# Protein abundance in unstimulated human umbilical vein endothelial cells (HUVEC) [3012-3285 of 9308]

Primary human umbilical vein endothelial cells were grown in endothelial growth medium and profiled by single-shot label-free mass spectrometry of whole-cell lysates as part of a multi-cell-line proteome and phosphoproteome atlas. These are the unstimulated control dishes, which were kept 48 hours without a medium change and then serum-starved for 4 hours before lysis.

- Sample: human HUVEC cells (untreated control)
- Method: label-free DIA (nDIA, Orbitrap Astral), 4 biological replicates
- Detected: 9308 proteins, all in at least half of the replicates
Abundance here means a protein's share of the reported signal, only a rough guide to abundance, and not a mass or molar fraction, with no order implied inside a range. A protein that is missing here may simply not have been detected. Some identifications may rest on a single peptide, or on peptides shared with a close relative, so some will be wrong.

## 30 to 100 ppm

| Gene name | Name |
| --- | --- |
| AARS2 | Alanine--tRNA ligase, mitochondrial |
| AATF | Protein AATF |
| ABLIM1 | Actin-binding LIM protein 1 |
| ACADSB | Short/branched chain specific acyl-CoA dehydrogenase, mitochondrial |
| ADAM17 | Disintegrin and metalloproteinase domain-containing protein 17 |
| AGL | Glycogen debranching enzyme |
| AGO1 | Protein argonaute-1 |
| AGRN | Agrin |
| AGTRAP | Type-1 angiotensin II receptor-associated protein |
| AHCTF1 | Protein ELYS |
| AK5 | Adenylate kinase isoenzyme 5 |
| AKT1 | RAC-alpha serine/threonine-protein kinase |
| ALDH6A1 | Methylmalonate-semialdehyde/malonate-semialdehyde dehydrogenase [acylating], mitochondrial |
| ALG5 | Dolichyl-phosphate beta-glucosyltransferase |
| ANAPC7 | Anaphase-promoting complex subunit 7 |
| APIP | Methylthioribulose-1-phosphate dehydratase |
| APOBEC3F | DNA dC->dU-editing enzyme APOBEC-3F |
| ARL2BP | ADP-ribosylation factor-like protein 2-binding protein |
| ARMCX1 | Armadillo repeat-containing X-linked protein 1 |
| ARMCX2 | Armadillo repeat-containing X-linked protein 2 |
| ASAH1 | Acid ceramidase |
| ASPSCR1 | Tether containing UBX domain for GLUT4 |
| B4GALT1 | Beta-1,4-galactosyltransferase 1 |
| BACC1 | BPTF-associated chromatin complex component 1 |
| BCAP29 | B-cell receptor-associated protein 29 |
| BCAR1 | Breast cancer anti-estrogen resistance protein 1 |
| BLOC1S1 | Biogenesis of lysosome-related organelles complex 1 subunit 1 |
| BPGM | Bisphosphoglycerate mutase |
| C1orf122 | Uncharacterized protein C1orf122 |
| CASK | Peripheral plasma membrane protein CASK |
| CBL | E3 ubiquitin-protein ligase CBL |
| CCDC134 | Coiled-coil domain-containing protein 134 |
| CCDC25 | Coiled-coil domain-containing protein 25 |
| CD276 | CD276 antigen |
| CD58 | Lymphocyte function-associated antigen 3 |
| CDC23 | Cell division cycle protein 23 homolog |
| CDC34 | Ubiquitin-conjugating enzyme E2 R1 |
| CDH11 | Cadherin-11 |
| CDH2 | Cadherin-2 |
| CDH24 | Cadherin-24 |
| CDK12 | Cyclin-dependent kinase 12 |
| CDK17 | Cyclin-dependent kinase 17 |
| CDK5 | Cyclin-dependent kinase 5 |
| CEBPZ | CCAAT/enhancer-binding protein zeta |
| CGGBP1 | CGG triplet repeat-binding protein 1 |
| CHAMP1 | Chromosome alignment-maintaining phosphoprotein 1 |
| CLIP1 | CAP-Gly domain-containing linker protein 1 |
| CMTM3 | CKLF-like MARVEL transmembrane domain-containing protein 3 |
| CNOT10 | CCR4-NOT transcription complex subunit 10 |
| CNPY3 | Protein canopy homolog 3 |
| COMMD2 | COMM domain-containing protein 2 |
| COX6B1 | Cytochrome c oxidase subunit 6B1 |
| COX7A2L | Cytochrome c oxidase subunit 7A2-like, mitochondrial |
| CPSF2 | Cleavage and polyadenylation specificity factor subunit 2 |
| CSRP2 | Cysteine and glycine-rich protein 2 |
| CWC15 | Spliceosome-associated protein CWC15 homolog |
| CWF19L1 | CWF19-like protein 1 |
| DDX54 | ATP-dependent RNA helicase DDX54 |
| DENND10P1 | Putative DENN domain-containing protein 10 B |
| DERPC | Decreased expression in renal and prostate cancer protein |
| DESI1 | Desumoylating isopeptidase 1 |
| DHPS | Deoxyhypusine synthase |
| DHRS1 | Dehydrogenase/reductase SDR family member 1 |
| DHRS4 | Dehydrogenase/reductase SDR family member 4 |
| DHX8 | ATP-dependent RNA helicase DHX8 |
| DIAPH2 | Protein diaphanous homolog 2 |
| DLG1 | Disks large homolog 1 |
| DLGAP4 | Disks large-associated protein 4 |
| DNAJC13 | DnaJ homolog subfamily C member 13 |
| DNAJC2 | DnaJ homolog subfamily C member 2 |
| DOHH | Deoxyhypusine hydroxylase |
| E2F5 | Transcription factor E2F5 |
| EED | Polycomb protein EED |
| EIF1 | Eukaryotic translation initiation factor 1 |
| ELMO2 | Engulfment and cell motility protein 2 |
| ELMOD2 | ELMO domain-containing protein 2 |
| ELOVL1 | Very long chain fatty acid elongase 1 |
| ELOVL5 | Very long chain fatty acid elongase 5 |
| ELP2 | Elongator complex protein 2 |
| ENO2 | Gamma-enolase |
| EOGT | EGF domain-specific O-linked N-acetylglucosamine transferase |
| EXOC6 | Exocyst complex component 6 |
| EXOSC7 | Exosome complex component RRP42 |
| FER1L4 | Fer-1-like protein 4 |
| FGD4 | FYVE, RhoGEF and PH domain-containing protein 4 |
| FNDC3A | Fibronectin type-III domain-containing protein 3A |
| FNTB | Protein farnesyltransferase subunit beta |
| FOCAD | Focadhesin |
| GAL3ST4 | Galactose-3-O-sulfotransferase 4 |
| GATAD2A | Transcriptional repressor p66-alpha |
| GBP2 | Guanylate-binding protein 2 |
| GCC1 | GRIP and coiled-coil domain-containing protein 1 |
| GEMIN4 | Gem-associated protein 4 |
| GIMAP7 | GTPase IMAP family member 7 |
| GNA13 | Guanine nucleotide-binding protein subunit alpha-13 |
| GOLGB1 | Golgin subfamily B member 1 |
| GOLM1 | Golgi membrane protein 1 |
| GOLM2 | Protein GOLM2 |
| GPD1L | Glycerol-3-phosphate dehydrogenase 1-like protein |
| GSK3A | Glycogen synthase kinase-3 alpha |
| GSTT2 | Glutathione S-transferase theta-2 |
| GSTZ1 | Maleylacetoacetate isomerase |
| HECTD3 | E3 ubiquitin-protein ligase HECTD3 |
| HGH1 | Protein HGH1 homolog |
| HLA-C | HLA class I histocompatibility antigen, C alpha chain |
| HOOK3 | Protein Hook homolog 3 |
| ICAM1 | Intercellular adhesion molecule 1 |
| IKBKG | NF-kappa-B essential modulator |
| ISY1 | Pre-mRNA-splicing factor ISY1 homolog |
| KDELR1 | ER lumen protein-retaining receptor 1 |
| LAS1L | Ribosomal biogenesis protein LAS1L |
| LCMT1 | Leucine carboxyl methyltransferase 1 |
| LEMD3 | Inner nuclear membrane protein Man1 |
| LEO1 | RNA polymerase-associated protein LEO1 |
| LIN7A | Protein lin-7 homolog A |
| LIN7C | Protein lin-7 homolog C |
| LMO7 | LIM domain only protein 7 |
| LNPK | Endoplasmic reticulum junction formation protein lunapark |
| LPCAT1 | Lysophosphatidylcholine acyltransferase 1 |
| LRBA | Lipopolysaccharide-responsive and beige-like anchor protein |
| LYRM7 | Complex III assembly factor LYRM7 |
| M6PR | Cation-dependent mannose-6-phosphate receptor |
| MAN1B1 | Endoplasmic reticulum mannosyl-oligosaccharide 1,2-alpha-mannosidase |
| MDN1 | Midasin |
| METAP2 | Methionine aminopeptidase 2 |
| METTL13 | eEF1A lysine and N-terminal methyltransferase |
| MFGE8 | Lactadherin |
| MFSD1 | Lysosomal dipeptide transporter MFSD1 |
| MGARP | Protein MGARP |
| MGAT2 | Alpha-1,6-mannosyl-glycoprotein 2-beta-N-acetylglucosaminyltransferase |
| MGLL | Monoglyceride lipase |
| MMRN2 | Multimerin-2 |
| MOB2 | MOB kinase activator 2 |
| MPG | DNA-3-methyladenine glycosylase |
| MPHOSPH10 | U3 small nucleolar ribonucleoprotein protein MPP10 |
| MPI | Mannose-6-phosphate isomerase |
| MRPL48 | Large ribosomal subunit protein mL48 |
| MRPL58 | Large ribosomal subunit protein mL62 |
| MSRB2 | Methionine-R-sulfoxide reductase B2, mitochondrial |
| MTMR6 | Phosphatidylinositol-3,5-bisphosphate 3-phosphatase MTMR6 |
| MTX1 | Metaxin-1 |
| MYD88 | Myeloid differentiation primary response protein MyD88 |
| NBAS | NBAS subunit of NRZ tethering complex |
| NBN | Nibrin |
| NCDN | Neurochondrin |
| NDRG1 | Protein NDRG1 |
| NDUFA6 | NADH dehydrogenase [ubiquinone] 1 alpha subcomplex subunit 6 |
| NDUFB2 | NADH dehydrogenase [ubiquinone] 1 beta subcomplex subunit 2, mitochondrial |
| NDUFB7 | NADH dehydrogenase [ubiquinone] 1 beta subcomplex subunit 7 |
| NEDD4L | E3 ubiquitin-protein ligase NEDD4-like |
| NELFA | Negative elongation factor A |
| NENF | Neudesin |
| NFKB2 | Nuclear factor NF-kappa-B p100 subunit |
| NHERF2 | Na(+)/H(+) exchange regulatory cofactor NHE-RF2 |
| NOC3L | Nucleolar complex protein 3 homolog |
| NOC4L | Nucleolar complex protein 4 homolog |
| NOL11 | Nucleolar protein 11 |
| NOP14 | Nucleolar protein 14 |
| NOP16 | Nucleolar protein 16 |
| NOP53 | Ribosome biogenesis protein NOP53 |
| NPTN | Neuroplastin |
| NRM | Nurim |
| NUBP2 | Cytosolic Fe-S cluster assembly factor NUBP2 |
| NUP188 | Nucleoporin NUP188 |
| NUP43 | Nucleoporin Nup43 |
| NUP58 | Nucleoporin p58/p45 |
| OTUD6B | Deubiquitinase OTUD6B |
| PACS1 | Phosphofurin acidic cluster sorting protein 1 |
| PARN | Poly(A)-specific ribonuclease PARN |
| PCCB | Propionyl-CoA carboxylase beta chain, mitochondrial |
| PCDH1 | Protocadherin-1 |
| PCID2 | PCI domain-containing protein 2 |
| PHF6 | PHD finger protein 6 |
| PI4K2A | Phosphatidylinositol 4-kinase type 2-alpha |
| PKMYT1 | Membrane-associated tyrosine- and threonine-specific cdc2-inhibitory kinase |
| PLEKHM2 | Pleckstrin homology domain-containing family M member 2 |
| PLEKHO2 | Pleckstrin homology domain-containing family O member 2 |
| PLXNB2 | Plexin-B2 |
| POGLUT2 | Protein O-glucosyltransferase 2 |
| POLR2G | DNA-directed RNA polymerase II subunit RPB7 |
| POLR2J | DNA-directed RNA polymerase II subunit RPB11-a |
| PPAN | Suppressor of SWI4 1 homolog |
| PPM1A | Protein phosphatase 1A |
| PPP1R13L | RelA-associated inhibitor |
| PPP1R8 | Nuclear inhibitor of protein phosphatase 1 |
| PRKD2 | Serine/threonine-protein kinase D2 |
| PSMG2 | Proteasome assembly chaperone 2 |
| PTBP3 | Polypyrimidine tract-binding protein 3 |
| PUM1 | Pumilio homolog 1 |
| QRICH1 | Transcriptional regulator QRICH1 |
| RAB13 | Ras-related protein Rab-13 |
| RAB34 | Ras-related protein Rab-34 |
| RAF1 | RAF proto-oncogene serine/threonine-protein kinase |
| RANBP6 | Ran-binding protein 6 |
| RAP2A | Ras-related protein Rap-2a |
| RBBP9 | Serine hydrolase RBBP9 |
| RBM12 | RNA-binding protein 12 |
| RBM12B | RNA-binding protein 12B |
| RBM5 | RNA-binding protein 5 |
| RCL1 | RNA 3'-terminal phosphate cyclase-like protein |
| RETSAT | All-trans-retinol 13,14-reductase |
| RFC1 | Replication factor C subunit 1 |
| RFT1 | Man(5)GlcNAc(2)-PP-dolichol translocation protein RFT1 |
| RIPK1 | Receptor-interacting serine/threonine-protein kinase 1 |
| RMND1 | Required for meiotic nuclear division protein 1 homolog |
| RNF20 | E3 ubiquitin-protein ligase BRE1A |
| RNF40 | E3 ubiquitin-protein ligase BRE1B |
| RPS6KB1 | Ribosomal protein S6 kinase beta-1 |
| RRAGD | Ras-related GTP-binding protein D |
| RRP1 | Ribosomal RNA processing protein 1 homolog A |
| SARS2 | Serine--tRNA ligase, mitochondrial |
| SEL1L | Protein sel-1 homolog 1 |
| SFT2D3 | Vesicle transport protein SFT2C |
| SGTB | Small glutamine-rich tetratricopeptide repeat-containing protein beta |
| SLC12A9 | Solute carrier family 12 member 9 |
| SLC25A20 | Mitochondrial carnitine/acylcarnitine carrier protein |
| SLC44A2 | Choline transporter-like protein 2 |
| SMARCC2 | SWI/SNF complex subunit SMARCC2 |
| SMARCD2 | SWI/SNF-related matrix-associated actin-dependent regulator of chromatin subfamily D member 2 |
| SORBS2 | Sorbin and SH3 domain-containing protein 2 |
| SPRYD4 | SPRY domain-containing protein 4 |
| SPRYD7 | SPRY domain-containing protein 7 |
| SRPK1 | SRSF protein kinase 1 |
| SS18 | Protein SSXT |
| STAG2 | Cohesin subunit SA-2 |
| STAG3 | Cohesin subunit SA-3 |
| STAM2 | Signal transducing adapter molecule 2 |
| STK10 | Serine/threonine-protein kinase 10 |
| STRIP1 | Striatin-interacting protein 1 |
| STRN | Striatin |
| STRN4 | Striatin-4 |
| STX6 | Syntaxin-6 |
| SUPT4H1 | Transcription elongation factor SPT4 |
| SURF6 | Surfeit locus protein 6 |
| SYMPK | Symplekin |
| SYNE2 | Nesprin-2 |
| SYNE3 | Nesprin-3 |
| TCIRG1 | V-type proton ATPase 116 kDa subunit a 3 |
| TEX10 | Testis-expressed protein 10 |
| TFB1M | Dimethyladenosine transferase 1, mitochondrial |
| TGFBI | Transforming growth factor-beta-induced protein ig-h3 |
| THEM6 | Protein THEM6 |
| THOC6 | THO complex subunit 6 |
| TIMM9 | Mitochondrial import inner membrane translocase subunit Tim9 |
| TM9SF1 | Transmembrane 9 superfamily member 1 |
| TMEM164 | Transmembrane protein 164 |
| TMEM35A | Novel acetylcholine receptor chaperone |
| TOM1L2 | TOM1-like protein 2 |
| TOMM5 | Mitochondrial import receptor subunit TOM5 homolog |
| TOMM6 | Mitochondrial import receptor subunit TOM6 homolog |
| TRAPPC1 | Trafficking protein particle complex subunit 1 |
| TRIM47 | E3 ubiquitin-protein ligase TRIM47 |
| TRIO | Triple functional domain protein |
| TRMT1 | tRNA (guanine(26)-N(2))-dimethyltransferase |
| TSR1 | Pre-rRNA-processing protein TSR1 homolog |
| TTI2 | TELO2-interacting protein 2 |
| TUBGCP2 | Gamma-tubulin complex component 2 |
| UBE2Z | Ubiquitin-conjugating enzyme E2 Z |
| UBE4B | Ubiquitin conjugation factor E4 B |
| USE1 | Vesicle transport protein USE1 |
| USP11 | Ubiquitin carboxyl-terminal hydrolase 11 |
| USP48 | Ubiquitin carboxyl-terminal hydrolase 48 |
| VPS11 | Vacuolar protein sorting-associated protein 11 homolog |
| VRK2 | Serine/threonine-protein kinase VRK2 |
| WDR82 | WD repeat-containing protein 82 |
| WFIKKN2 | WAP, Kazal, immunoglobulin, Kunitz and NTR domain-containing protein 2 |
| WNK1 | Serine/threonine-protein kinase WNK1 |
| XRN1 | 5'-3' exoribonuclease 1 |
| YRDC | Threonylcarbamoyl-AMP synthase |
| YTHDF2 | YTH domain-containing family protein 2 |
| ZC3H7B | Zinc finger CCCH domain-containing protein 7B |
| ZCCHC3 | Zinc finger CCHC domain-containing protein 3 |
| ZPR1 | Zinc finger protein ZPR1 |
| ZRANB2 | Zinc finger Ran-binding domain-containing protein 2 |